Title: Rattus norvegicus Tdrp, Testis development-related protein

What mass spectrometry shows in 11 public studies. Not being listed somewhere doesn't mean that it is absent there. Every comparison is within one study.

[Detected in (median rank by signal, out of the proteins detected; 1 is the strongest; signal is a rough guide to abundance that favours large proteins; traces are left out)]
testis: rank 1500 of 2900 (3 studies, 1500 to 1800)
spermatids: rank 1900 of 4200 (1 study)
Sertoli cells: rank 2000 of 4400 (1 study)
spermatocytes: rank 2000 of 4300 (1 study)
glomerulus: rank 2600 of 6200 (1 study)
spinal cord: rank 2700 of 5500 (2 studies, 2300 to 3100)
lung: rank 3700 of 7600 (2 studies, 3100 to 4200)
trigeminal ganglion: rank 3000 of 4800 (1 study)
kidney tubules: rank 3400 of 5900 (1 study)
cultured neuronal cells: rank 3500 of 6300 (1 study)
kidney: rank 3900 of 6500 (2 studies, 2900 to 4800)

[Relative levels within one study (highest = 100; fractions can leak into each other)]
testis 100, kidney 37, lung 30

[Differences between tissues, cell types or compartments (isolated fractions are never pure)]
testis vs liver, both fresh frozen — Rattus norvegicus — quantified only in testis frozen (n=4)
testis vs kidney — Rattus norvegicus — 2.8x higher (n=4)